# Cpne2 – Copine-2, Mus musculus

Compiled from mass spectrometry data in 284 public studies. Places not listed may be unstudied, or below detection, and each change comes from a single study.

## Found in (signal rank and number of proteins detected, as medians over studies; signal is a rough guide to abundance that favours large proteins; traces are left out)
- Hoxb8-derived neutrophils	no. 170 of 3900 (1 study)
- liver sinusoidal endothelial cells	no. 510 of 6500 (1 study)
- liver endothelial cells	no. 420 of 4100 (1 study)
- C2C12 cells	no. 580 of 7200 (1 study)
- Hoxb8 progenitor cells	no. 490 of 4800 (1 study)
- bone marrow neutrophils	no. 700 of 4000 (3 studies, 620 to 890)
- MutuDC cells	no. 920 of 6400 (1 study)
- GT1-7 cells	no. 750 of 3700 (1 study)
- Ba/F3 cells	no. 880 of 4900 (3 studies, 700 to 3500)
- mesangial cells	no. 760 of 3500 (1 study)
- lung neutrophils	no. 840 of 4000 (2 studies, 610 to 1100)
- lung adenocarcinoma cells	no. 1000 of 5500 (1 study)
- forebrain	no. 1200 of 7600 (1 study)
- preMegE bone marrow progenitors	no. 940 of 4200 (1 study)
- blood basophils	no. 910 of 3700 (1 study)
- back skin dermis	no. 740 of 1900 (1 study)
- ear dermis	no. 790 of 2000 (1 study)
- kidney glomerulus	no. 1700 of 8800 (1 study)
- lineage-negative bone marrow cells	no. 1200 of 4000 (1 study)
- gonadal white adipose tissue	no. 620 of 1000 (1 study)
- hippocampal neurons	no. 1800 of 8000 (1 study)
- preCFU-E bone marrow progenitors	no. 1300 of 4400 (1 study)
- cultured hippocampal neurons	no. 1300 of 4400 (1 study)
- cortico-hippocampal neurons	no. 1300 of 4000 (1 study)
- dorsal root ganglion	no. 1900 of 7900 (3 studies, 1500 to 2800)
- glomerular endothelial cells	no. 1400 of 4000 (1 study)
- peripheral nerve	no. 1200 of 2900 (1 study)
- bone marrow	no. 1800 of 6200 (3 studies, 1700 to 2100)
- blood myeloid cells	no. 1800 of 6000 (1 study)
- reticulocytes	no. 1000 of 1900 (1 study)
- aortic root	no. 1200 of 2400 (1 study)
- preosteoclasts	no. 1800 of 5600 (1 study)
- hematopoietic stem cells	no. 1700 of 5100 (2 studies, 870 to 2500)
- synovial fluid	no. 1100 of 2000 (1 study)
- calvaria	no. 1600 of 4600 (1 study)
- forearm bone	no. 2000 of 6400 (1 study)
- glomeruli	no. 2600 of 9700 (1 study)
- leukemia stem cells	no. 2100 of 6100 (2 studies, 1600 to 2600)
- cortical astrocytes	no. 2200 of 6500 (1 study)
- nucleus pulposus	no. 1800 of 4300 (1 study)
- colon	no. 2600 of 8800 (3 studies, 1100 to 2900)
- lymph node fibroblastic reticular cells	no. 1400 of 2800 (1 study)
- hematopoietic progenitor cells	no. 2200 of 6600 (1 study)
- femur	no. 2200 of 6200 (1 study)
- glomerulus	no. 1800 of 4200 (3 studies, 1700 to 2300)
- spinal cord stem cell cultures	no. 2400 of 7700 (1 study)
- bone marrow-derived macrophages	no. 2100 of 5600 (10 studies, middle half 1800 to 2300)
- cerebellum	no. 2200 of 6000 (7 studies, 1600 to 3500)
- striatum	no. 2400 of 7200 (4 studies, 700 to 3300)
- bone marrow-derived dendritic cells	no. 1600 of 3200 (1 study)
- tendon	no. 1700 of 3600 (1 study)
- primary neurons	no. 2700 of 9200 (1 study)
- osteoclasts	no. 1700 of 3400 (1 study)
- NCU10K cells	no. 1700 of 3600 (1 study)
- pelvis	no. 2200 of 6100 (1 study)
- primary myoblasts	no. 2100 of 5000 (2 studies, 1800 to 2300)
- thoracic aorta	no. 2600 of 7900 (1 study)
- macrophages	no. 2200 of 5500 (2 studies, 2000 to 2400)
- aorta	no. 2000 of 4600 (2 studies)
- astrocytes	no. 2500 of 6800 (2 studies, 780 to 4200)
- spinal cord macrophages	no. 2800 of 8400 (1 study)
- brain endothelial cells	no. 2600 of 7200 (1 study)
- hippocampus	no. 2100 of 4900 (28 studies, middle half 1600 to 2700)
- sciatic nerve	no. 2200 of 4700 (2 studies, 1200 to 3100)
- cancer-associated fibroblasts	no. 2400 of 5500 (1 study)
- dentate gyrus	no. 2200 of 4700 (1 study)
- gonadal adipose tissue	no. 2600 of 6400 (1 study)
- tenocytes	no. 2600 of 6200 (1 study)
- spinal cord	no. 2400 of 5300 (2 studies, 2000 to 2700)
- nucleus accumbens	no. 2400 of 5400 (1 study)
- frontal cortex	no. 2400 of 5400 (2 studies, 2100 to 2700)
- cortical cultures	no. 2100 of 4200 (1 study)
- liver-recruited macrophages	no. 2200 of 4600 (1 study)
- subcutaneous adipose tissue	no. 2700 of 6200 (2 studies, 1700 to 3600)
- superior mesenteric artery	no. 1700 of 2400 (1 study)
- thalamus	no. 3200 of 8800 (1 study)
- cortical neurons	no. 2600 of 5400 (4 studies, 1800 to 3600)
- pericytes	no. 2500 of 5000 (1 study)
- ML-1 cells	no. 2900 of 7000 (1 study)
- N9 microglia	no. 2800 of 6300 (1 study)
- neural stem cells	no. 2900 of 6500 (2 studies, 1800 to 4000)
- cortical cultures (Mus musculus with Human alphaherpesvirus 1)	no. 2300 of 4100 (1 study)
- podocytes	no. 2600 of 5500 (2 studies, 2400 to 2900)
- subcutaneous white adipose tissue	no. 2800 of 5900 (2 studies, 2700 to 2800)
- hypothalamus	no. 2900 of 6300 (3 studies, 1800 to 3300)
- peritoneal macrophages	no. 3000 of 6800 (1 study)
- intestinal epithelial cells	no. 3100 of 7300 (1 study)
- gonadal white adipocytes	no. 3200 of 7600 (1 study)
- calvarial osteoblasts	no. 2500 of 4800 (1 study)
- bEnd.3 cells	no. 2700 of 5300 (2 studies, 2300 to 3100)
- visceral adipose tissue	no. 2900 of 6300 (2 studies, 2500 to 3300)
- fibroblasts	no. 3000 of 6400 (2 studies, 2700 to 3200)
- cortical GFP-negative cells	no. 2600 of 4700 (1 study)
- brain	no. 2900 of 5900 (26 studies, middle half 2500 to 3700)
- CD8+ T cells	no. 3300 of 7700 (3 studies, 3000 to 3600)
- spleen	no. 3500 of 8300 (5 studies, 2500 to 5000)
- C2C12 myotubes	no. 2300 of 3600 (3 studies, 1300 to 2400)
- spinal cord neural stem cells	no. 2800 of 5400 (1 study)
- mast cells	no. 3200 of 6600 (1 study)
- small cell lung cancer cells	no. 3000 of 5700 (1 study)
- epididymal white adipose tissue	no. 2700 of 4800 (3 studies, 2400 to 3100)
- pancreatic cancer cells	no. 3400 of 7100 (1 study)
- NIH-3T3 cells	no. 3100 of 5800 (4 studies, 2700 to 3900)
- jejunum	no. 3600 of 7600 (2 studies, 1600 to 5500)
- embryonic fibroblasts	no. 3300 of 6400 (17 studies, middle half 2200 to 3800)
- lung fibroblasts	no. 3400 of 7100 (1 study)
- RAW264.7 cells	no. 3200 of 6200 (1 study)
- cerebral cortex	no. 3400 of 6800 (7 studies, 1900 to 4700)
- muscle stem cells	no. 3500 of 6900 (1 study)
- cortex	no. 3600 of 6700 (1 study)
- lung	no. 3900 of 7900 (5 studies, 3400 to 4300)
- proximal colon	no. 3400 of 5900 (1 study)
- Hoxb8-derived macrophages	no. 2900 of 4300 (1 study)
- intestine	no. 3300 of 5300 (2 studies, 1700 to 5000)
- colon (Mus musculus with Citrobacter rodentium)	no. 3200 of 4700 (1 study)
- heart left ventricle	no. 3300 of 5100 (1 study)
- colon epithelial cells	no. 4100 of 7700 (1 study)
- colon epithelium (Mus musculus with Citrobacter rodentium)	no. 3700 of 6300 (1 study)
- prefrontal cortex	no. 3700 of 6200 (3 studies, 2600 to 4000)
- lung tumor	no. 3600 of 5500 (1 study)
- Th2 cells	no. 4000 of 7100 (1 study)
- liver	no. 3900 of 6700 (18 studies, middle half 3200 to 4400)
- distal colon	no. 3700 of 6000 (1 study)
- BV-2 cells	no. 4000 of 7100 (2 studies, 3100 to 5000)
- ileum	no. 3800 of 6100 (1 study)
- cultured microglia	no. 4200 of 7000 (1 study)
- B16 cells	no. 3700 of 5600 (1 study)
- small intestine	no. 4200 of 6900 (1 study)
- AML cells	no. 3800 of 5600 (1 study)
- large intestine	no. 4400 of 7300 (1 study)
- skin fibroblasts	no. 3700 of 5400 (1 study)
- splenic red pulp macrophages	no. 4100 of 6400 (1 study)
- spermatocytes	no. 4300 of 7000 (1 study)
- hepatocytes	no. 4500 of 7100 (2 studies, 4300 to 4800)
- microglia	no. 4600 of 7400 (3 studies, 2000 to 4700)
- CD4+ T cells	no. 4600 of 7100 (1 study)
- adipose tissue	no. 4400 of 6500 (1 study)
- posterior presomitic mesoderm	no. 4700 of 7400 (1 study)
- stomach	no. 4900 of 7700 (3 studies, 4100 to 5600)
- kidney	no. 5400 of 9200 (2 studies, 4200 to 6600)
- brown adipose tissue	no. 5100 of 7900 (1 study)
- anterior presomitic mesoderm	no. 5100 of 7500 (1 study)
- somites	no. 5100 of 7500 (1 study)
- testis	no. 6500 of 9600 (2 studies, 6000 to 7000)

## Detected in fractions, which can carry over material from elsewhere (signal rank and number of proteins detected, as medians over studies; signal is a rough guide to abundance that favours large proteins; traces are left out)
- brain endothelial cells, extracellular vesicles	no. 360 of 4900 (1 study)
- striatum, synaptosomes	no. 590 of 7800 (1 study)
- brain and spinal cord, myelin	no. 470 of 4400 (1 study)
- C2C12 cells, cytoplasm	no. 600 of 6900 (1 study)
- E0771 LM2 cells, plasma membrane	no. 510 of 3300 (1 study)
- bone marrow neutrophils, neutrophil extracellular traps	no. 620 of 4600 (1 study)
- adipocytes, extracellular vesicles	no. 410 of 1800 (1 study)
- bone marrow neutrophils, neutrophil extracellular traps (Mus musculus with SFTS virus)	no. 850 of 4200 (1 study)
- brain, extracellular vesicles	no. 920 of 3700 (1 study)
- bone marrow, cytoplasm	no. 1300 of 7300 (1 study)
- cerebral cortex, synaptoneurosomes	no. 1500 of 8600 (1 study)
- brain microvessels, microvascular fragments	no. 1900 of 9100 (1 study)
- hippocampus, synaptosomes	no. 2200 of 8100 (1 study)
- bone marrow, membranes	no. 2500 of 8500 (1 study)

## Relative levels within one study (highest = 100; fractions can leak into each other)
- mesangial cells 100, glomerular endothelial cells 43, podocytes 13
- brain 100, liver 56, kidney 48
- bone marrow 100, spleen 69, gonadal adipose tissue 63, subcutaneous white adipose tissue 63, down to small intestine 22
- fractions of neural stem cells: cytosol 100, whole 49, nucleus 12
- hippocampus 100, septum 99, cerebellum 78, striatum 76, down to tectum 47
- fractions of 4T1 cells: 2800 g pellet 100, small extracellular vesicles 87, large extracellular vesicles 66, motile vesicles 31, down to blebbisomes 12

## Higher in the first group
- quizartinib (24 h) vs untreated — mouse Ba/F3 cells expressing FLT3-ITD with the insertion in the juxtamembrane domain — 1.6-fold (n=4)
- midostaurin (100 nM, 24 h) vs untreated — subcellular fractions of mouse Ba/F3 cells expressing FLT3-ITD in the juxtamembrane domain — 2.4-fold (n=3)
- leukemia with heterozygous mutant IL7R vs control pro/pre-B cells — sorted CD45-intermediate B220-intermediate IgM-negative pro- and pre-B cell precursors from bone marrow of mice — 3.1-fold (n=3)
- Dot1l knockout vs wild type — mouse CD8 T cells activated and expanded in culture for 8 days — 1.9-fold (n=4)
- treated vs untreated — distal colon of mice — 1.7-fold (n=8)
- CYLD-deficient vs wild-type, day 3 of reprogramming — mouse embryonic fibroblasts and early iPSC colonies during reprogramming with Yamanaka factors — 1.9-fold (n=3)
- CYLD-deficient vs wild-type, day 4 of reprogramming — mouse embryonic fibroblasts and early iPSC colonies during reprogramming with Yamanaka factors — 1.9-fold (n=3)
- 96 h vs 0 h — mouse embryonic stem cell-derived gastruloids — quantified only in 96 h (n=3)
- 120 h vs 0 h — mouse embryonic stem cell-derived gastruloids — quantified only in 120 h (n=3)
- Rbm20 P635L knock-in vs wild type — NP-40 soluble fraction of left ventricles of 14-17 week old mice — 1.5-fold (n=6)
- Rbm20 R636Q knock-in vs wild type — NP-40 soluble fraction of left ventricles of 14-17 week old mice — 1.5-fold (n=6)
- day 4 neutrophils vs day 0 progenitors, control cells — neutrophils differentiated from mouse Hoxb8 cells for 4 days vs mouse Hoxb8 cell-derived progenitors, before differentiation — 3.6-fold (n=3)
- LPS (24 h) vs untreated, in wild type cells — immortalized adult-derived mouse microglial (IMG) cells — 1.8-fold (n=3)
- LPS (24 h) vs untreated, in Kdm5b knockout cells — immortalized adult-derived mouse microglial (IMG) cells — 1.9-fold (n=3)
- wild-type Citrobacter rodentium infection vs uninfected — intestinal epithelial cells isolated from the colon of mice — 1.5-fold (n=2)
- 32 °C vs 37 °C, both in 350 mOsm/l medium — quiescent primary lung fibroblasts from mice, grown to confluence in culture — 1.4-fold (n=2)
- Neisseria OMVs (50 µg/mL, 24 h) vs PBS — mouse macrophages in culture — 1.6-fold (n=3)
- day 21 vs day 7 of osteogenic differentiation — matrix vesicles isolated from extracellular matrix of MC3T3-E1 mouse osteoblast cultures — 1.7-fold (n=3)
- Ndufs4 knockout vs non-targeting control — allograft tumors of mouse melanoma cells grown in C57BL/6 mice — 1.5-fold (n=4)
- cerulein-induced acute pancreatitis vs sham — pancreas of mice — 1.5-fold (n=6)
- IFN-γ and LPS (24 h) vs untreated — mouse RAW264.7 macrophage cell line — quantified only in M1 IFN-γ+LPS (n=3, technical repeats)
- IFN-γ activation vs resting — phagosomes isolated from RAW264.7 mouse macrophages — quantified only in IFN-γ (n=3)
- imiquimod with vehicle gel vs vehicle gel only — back skin of adult mice — 2-fold (n=6)
- glutamatergic neuron-specific Fbxo7 knockout vs wild type — synaptic membrane fraction from striatum of mice — 1.6-fold (n=3)
- pathogenic Th2 (TSLP + anti-GITR) vs classical Th2 polarisation, in HDAC1 knockout cells — in vitro polarised CD4+ T cells from spleen and lymph nodes of mice — 1.8-fold (n=4)

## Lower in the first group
- Eif4a1 knockout vs wild type — splenic B cells from Cd23-cre mice activated for 24 h on CD40L-expressing feeder cells with IL-4 — quantified only in Control (n=3)
- 4 weeks vs 1 week of age — brain of C57BL/6J mice — 1.6-fold (n=9)
- FOXK1 overexpression vs empty vector, both activated with CD3/CD28 for 24 h — primary CD4+ T cells from mice transduced with a Foxk1 vector vs primary CD4+ T cells from mice transduced with an empty vector — 1.7-fold (n=4)
- C. rodentium-attached vs non-attached cells, CRM12 infection at 6 dpi — EpCAM+ colonic epithelial cells sorted from distal colon of C57BL/6 mice — 1.3-fold (n=3)
- day 3 vs day 0 of reprogramming, wild-type — mouse embryonic fibroblasts and early iPSC colonies during reprogramming with Yamanaka factors — 2.3-fold (n=3)
- day 3 vs day 0 of reprogramming, CYLD-deficient — mouse embryonic fibroblasts and early iPSC colonies during reprogramming with Yamanaka factors — 1.8-fold (n=3)
- hepatocyte Tsc1 knockout with RagA GTP vs wild type — livers of adult female mice after 24 h fasting — 1.5-fold (n=4)
- liver-specific Lonp1 knockout vs wild type — liver of mice — 1.6-fold (n=3)
- early pachytene vs zygotene spermatocytes — sorted male germ cells from mouse testis — 1.9-fold (n=3)
- HDAC1 knockout vs wild type, under classical Th2 polarisation — in vitro polarised CD4+ T cells from spleen and lymph nodes of mice — 1.6-fold (n=4)

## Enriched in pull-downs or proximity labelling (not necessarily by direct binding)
- Anxa1-Cre APEX2 pull-down vs Cre-negative control, Lrrk2 G2019S vehicle — streptavidin pull-downs of APEX2-biotinylated proteins from the striatum of adult mice with Anxa1-Cre-targeted dopamine axons — quantified only in G2019S vehicle (n=3)

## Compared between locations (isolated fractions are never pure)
- MoVes vs small EVs — extracellular vesicles from mouse 4T1 breast cancer cells — 2.6-fold lower (n=3)
- MoVes vs large EVs — extracellular vesicles from mouse 4T1 breast cancer cells — 2.5-fold lower (n=3)
- GFP-positive interneurons vs GFP-negative cells, both sham — Mus musculus — 2.5-fold higher (n=6)
- cTECs vs mTECs — Mus musculus — 1.5-fold lower (n=3)
- dorsal spinal cord vs dorsal root ganglia — Mus musculus — 1.5-fold lower (n=6)
- hippocampus vs cerebral cortex — Mus musculus — 2-fold higher (n=16)
- kidney vs brain — Mus musculus — 2.1-fold lower (n=2)
- kidney vs liver, ZT7 — Mus musculus nuclear extract — 2.6-fold lower (n=3)
- liver vs brain — Mus musculus — 1.8-fold lower (n=2)
- mesangial cells vs endothelial cells — Mus musculus — 2.3-fold higher (n=5)
- nucleus vs whole cell input — mouse neural stem cells — 4.1-fold lower (n=4)
- nucleus vs cytosol — mouse neural stem cells — 8.3-fold lower (n=4)
- pDC vs cDC2 — Mus musculus — 2-fold higher (n=4)
- podocytes vs endothelial cells — Mus musculus — 3.3-fold lower (n=5)
- preCFU-E vs preMegE, both wild type — Mus musculus — 1.8-fold lower (n=3)
- TIS vs parental cell lysate — Mus musculus T-cell blasts — 18-fold higher (n=3)
- tendon vs central muscle — soleus muscle of mice, dissected into parts — quantified only in tendon (n=4)